Title: Plasmodium falciparum PF3D7_0605600 nucleoside-diphosphate kinase

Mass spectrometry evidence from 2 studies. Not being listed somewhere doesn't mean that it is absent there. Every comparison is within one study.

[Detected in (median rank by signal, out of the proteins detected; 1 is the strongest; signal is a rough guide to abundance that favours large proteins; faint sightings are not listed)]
- cultured cells; #1100 of 4200 (1 study)
- stage V gametocytes; #1300 of 2300 (1 study)
- gametocytes; #2800 of 4700 (1 study)

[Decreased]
- GID2 knockout vs wild type — Plasmodium falciparum parasites in cultured human red blood cells, whole cell lysate — 3.5-fold (n=5)
- GD1 knockout vs wild type, day 5 — Plasmodium falciparum gametocytes in cultured human red blood cells — 5.6-fold (n=5)
- DPL deletion vs wild type, day 6 — Plasmodium falciparum IGP2 gametocytes in cultured human red blood cells — 4.3-fold (n=4)
- DPL deletion vs wild type, day 9 — Plasmodium falciparum IGP2 gametocytes in cultured human red blood cells — 6.8-fold (n=4)
- DPL deletion vs wild type, day 12 — Plasmodium falciparum IGP2 gametocytes in cultured human red blood cells — 9.3-fold (n=4)